Title: Anti-CD3 restimulation of IL-2-maintained mouse cytotoxic T lymphocytes

Cultured mouse CD8+ cytotoxic T lymphocytes kept in interleukin-2 were restimulated through the T cell receptor with anti-CD3 for 4.5 hours. They were compared with cells left unstimulated. Neither group received any drug.

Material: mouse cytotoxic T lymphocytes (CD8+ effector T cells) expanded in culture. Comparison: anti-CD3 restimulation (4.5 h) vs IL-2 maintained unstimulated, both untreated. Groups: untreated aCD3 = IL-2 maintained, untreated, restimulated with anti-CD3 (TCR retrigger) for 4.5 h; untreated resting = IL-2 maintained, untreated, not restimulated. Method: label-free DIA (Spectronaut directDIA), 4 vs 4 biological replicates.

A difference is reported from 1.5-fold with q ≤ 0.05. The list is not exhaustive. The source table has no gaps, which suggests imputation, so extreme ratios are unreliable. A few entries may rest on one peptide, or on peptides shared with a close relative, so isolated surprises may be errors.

Of 5403 proteins compared, 74 were higher and 37 lower in “untreated aCD3” than in “untreated resting”.

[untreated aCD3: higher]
  Ifng (Interferon gamma) | 79x, 4/4 agree
  Ccl1 (C-C motif chemokine 1) | 41x, 4/4 agree
  Csf2 (Granulocyte-macrophage colony-stimulating factor) | 39x, 4/4 agree
  Il10 (Interleukin-10) | 24x, 4/4 agree
  Il3 (Interleukin-3) | 22x, 4/4 agree
  Ccl4 (C-C motif chemokine 4) | 17x, 4/4 agree
  Nr4a3 (Nuclear receptor subfamily 4 group A member 3) | 17x, 4/4 agree
  Tnfsf9 (Tumor necrosis factor ligand superfamily member 9) | 12x, 4/4 agree
  Kdm6b (Lysine-specific demethylase 6B) | 12x, 4/4 agree
  Il24 (Interleukin-24) | 11x, 4/4 agree
  Egr3 (Early growth response protein 3) | 9x, 4/4 agree
  Zfp36 (mRNA decay activator protein ZFP36) | 8.9x, 4/4 agree
  Srxn1 (Sulfiredoxin-1) | 8.5x, 4/4 agree
  Egr2 (E3 SUMO-protein ligase EGR2) | 8.2x, 4/4 agree
  Egr1 (Early growth response protein 1) | 7.1x, 4/4 agree
  Xcl1 (Lymphotactin) | 6.9x, 4/4 agree
  Dusp5 (Dual specificity protein phosphatase) | 6.4x, 4/4 agree
  Il1a (Interleukin-1 alpha) | 5.7x, 4/4 agree
  Sla (Src-like-adapter) | 5.5x, 4/4 agree
  Il13 (Interleukin-13) | 5.4x, 4/4 agree
  Ccl3 (C-C motif chemokine 3) | 4x, 4/4 agree
  Maff (Transcription factor MafF) | 3.9x, 4/4 agree
  Tnfsf11 (Tumor necrosis factor ligand superfamily member 11) | 3.8x, 4/4 agree
  Furin (Furin) | 3.7x, 4/4 agree
  Junb (Transcription factor JunB) | 3.7x, 4/4 agree
  Spp1 (Osteopontin) | 3.5x, 4/4 agree
  Bcl2a1 (Bcl-2-related protein A1) | 3.4x, 4/4 agree
  Nfkbid (NF-kappa-B inhibitor delta) | 3.3x, 4/4 agree
  Rrad (GTP-binding protein RAD) | 3.1x, 4/4 agree
  Ier5 (Immediate early response gene 5 protein) | 3.1x, 4/4 agree
  Crabp2 (Cellular retinoic acid-binding protein 2) | 3.1x, 4/4 agree
  Zfp36l1 (mRNA decay activator protein ZFP36L1) | 3x, 4/4 agree
  Lilrb4a (Leukocyte immunoglobulin-like receptor subfamily B member 4A) | 3x, 4/4 agree
  Irf4 (Interferon regulatory factor 4) | 3x, 4/4 agree
  Atf3 (Cyclic AMP-dependent transcription factor ATF-3) | 3x, 4/4 agree
  Gem (GTP-binding protein GEM) | 3x, 4/4 agree
  Rel (Proto-oncogene c-Rel) | 2.9x, 4/4 agree
  Rgs1 (Regulator of G-protein signaling 1) | 2.9x, 4/4 agree
  Pim1 (Serine/threonine-protein kinase pim-1) | 2.8x, 4/4 agree
  Irf8 (Interferon regulatory factor 8) | 2.7x, 4/4 agree
  Tagap (T-cell activation Rho GTPase-activating protein) | 2.6x, 4/4 agree
  Gramd1b (Protein Aster-B) | 2.6x, 4/4 agree
  Marcksl1 (MARCKS-related protein) | 2.4x, 4/4 agree
  Sp1 (Transcription factor Sp1) | 2.4x, 4/4 agree
  Tbx21 (T-box transcription factor TBX21) | 2.4x, 4/4 agree
  Nab2 (NGFI-A-binding protein 2) | 2.4x, 4/4 agree
  Plek (Pleckstrin) | 2.2x, 4/4 agree
  Fosl2 (Fos-related antigen 2) | 2.1x, 4/4 agree
  Tnfaip3 (Tumor necrosis factor alpha-induced protein 3) | 2.1x, 4/4 agree
  Traf1 (TNF receptor-associated factor 1) | 2.1x, 4/4 agree
  Rad17 (Cell cycle checkpoint protein RAD17) | 2x, 4/4 agree
  C3 (Complement C3) | 2x, 4/4 agree
  Cd160 (CD160 antigen) | 2x, 4/4 agree
  Ccnd2 (G1/S-specific cyclin-D2) | 1.9x, 4/4 agree
  Cdkn1a (Cyclin-dependent kinase inhibitor 1) | 1.9x, 4/4 agree
  Tnfrsf4 (Tumor necrosis factor receptor superfamily member 4) | 1.8x, 4/4 agree
  Prl7c1 (Prolactin-7C1) | 1.8x, 4/4 agree
  Nfkbia (NF-kappa-B inhibitor alpha) | 1.8x, 4/4 agree
  Icam1 (Intercellular adhesion molecule 1) | 1.7x, 4/4 agree
  Cox7a2 (Cytochrome c oxidase subunit 7A2, mitochondrial) | 1.7x, 4/4 agree
  Agpat4 (1-acyl-sn-glycerol-3-phosphate acyltransferase delta) | 1.7x, 4/4 agree
  Cd69 (Early activation antigen CD69) | 1.7x, 4/4 agree
  Dpy30 (Protein dpy-30 homolog) | 1.7x, 4/4 agree
  Dnmt3a (DNA (cytosine-5)-methyltransferase 3A) | 1.7x, 4/4 agree
  Slamf1 (Signaling lymphocytic activation molecule) | 1.7x, 4/4 agree
  Herpud1 (Homocysteine-responsive endoplasmic reticulum-resident ubiquitin-like domain member 1 protein) | 1.7x, 4/4 agree
  Mug1 (Murinoglobulin-1) | 1.7x, 4/4 agree
  Bcl2l1 (Bcl-2-like protein 1) | 1.7x, 4/4 agree
  Pdcd1 (Programmed cell death protein 1) | 1.6x, 4/4 agree
  Plscr1 (Phospholipid scramblase 1) | 1.6x, 4/4 agree
  Slamf7 (SLAM family member 7) | 1.5x, 4/4 agree
  Zbtb32 (Zinc finger and BTB domain-containing protein 32) | 1.5x, 4/4 agree
  Cfb (Complement factor B) | 1.5x, 4/4 agree
  Sh2d2a (SH2 domain-containing protein 2A) | 1.5x, 4/4 agree

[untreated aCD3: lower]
  S1pr4 (Sphingosine 1-phosphate receptor 4) | 8.6x, 4/4 agree
  Txnip (Thioredoxin-interacting protein) | 8.1x, 4/4 agree
  Cytip (Cytohesin-interacting protein) | 4.5x, 4/4 agree
  Sla2 (Src-like-adapter 2) | 3.8x, 4/4 agree
  Igfbp4 (Insulin-like growth factor-binding protein 4) | 3.6x, 4/4 agree
  Arl4c (ADP-ribosylation factor-like protein 4C) | 3.4x, 4/4 agree
  Sema4d (Semaphorin-4D) | 2.7x, 4/4 agree
  Cxcr4 (C-X-C chemokine receptor type 4) | 2.2x, 4/4 agree
  Ube2g1 (Ubiquitin-conjugating enzyme E2 G1) | 2.1x, 4/4 agree
  Tfap4 (Transcription factor AP4) | 2.1x, 4/4 agree
  Selplg (P-selectin glycoprotein ligand 1) | 2x, 4/4 agree
  Prnp (Major prion protein) | 2x, 4/4 agree
  Tk1 (Thymidine kinase, cytosolic) | 1.9x, 4/4 agree
  Ifngr1 (Interferon gamma receptor 1) | 1.8x, 4/4 agree
  Banp (Protein BANP) | 1.8x, 4/4 agree
  Jak1 (Tyrosine-protein kinase JAK1) | 1.8x, 4/4 agree
  F2r (Proteinase-activated receptor 1) | 1.8x, 4/4 agree
  Cdkn2d (Cyclin-dependent kinase 4 inhibitor D) | 1.8x, 4/4 agree
  Rnaset2a/Rnaset2b (Ribonuclease T2-A) | 1.7x, 4/4 agree
  Pex19 (Peroxisomal biogenesis factor 19) | 1.7x, 4/4 agree
  Ctsw (Cathepsin W) | 1.7x, 4/4 agree
  Epsti1 (Epithelial-stromal interaction protein 1) | 1.7x, 4/4 agree
  Nr4a1 (Nuclear receptor subfamily 4 group A member 1) | 1.7x, 4/4 agree
  Lgals3bp (Galectin-3-binding protein) | 1.7x, 4/4 agree
  Haus5 (HAUS augmin-like complex subunit 5) | 1.7x, 4/4 agree
  Acp5 (Tartrate-resistant acid phosphatase type 5) | 1.6x, 4/4 agree
  Dop1b (Protein DOP1B) | 1.6x, 4/4 agree
  Mrtfa (Myocardin-related transcription factor A) | 1.6x, 4/4 agree
  Rabac1 (Prenylated Rab acceptor protein 1) | 1.6x, 4/4 agree
  Zfp36l2 (mRNA decay activator protein ZFP36L2) | 1.6x, 4/4 agree
  Fgd3 (FYVE, RhoGEF and PH domain-containing protein 3) | 1.6x, 4/4 agree
  Serinc3 (Serine incorporator 3) | 1.6x, 4/4 agree
  Cd247 (T-cell surface glycoprotein CD3 zeta chain) | 1.6x, 4/4 agree
  Pcdhgb4 (Protocadherin gamma B4) | 1.6x, 4/4 agree
  Itm2b (Integral membrane protein 2B) | 1.6x, 4/4 agree
  Tnip1 (TNFAIP3-interacting protein 1) | 1.6x, 4/4 agree
  Tspan14 (Tetraspanin-14) | 1.5x, 4/4 agree

Restimulation raises effector cytokines and chemokines, including interferon gamma, CCL1, GM-CSF, IL-10, IL-3 and CCL4. It also raises immediate-early transcription factors of the EGR family and NR4A3, and the costimulatory ligand 4-1BBL. Proteins that fall include TXNIP, a glucose-uptake restraint that is known to drop on activation, as well as CXCR4, S1PR4 and the CD3 zeta chain.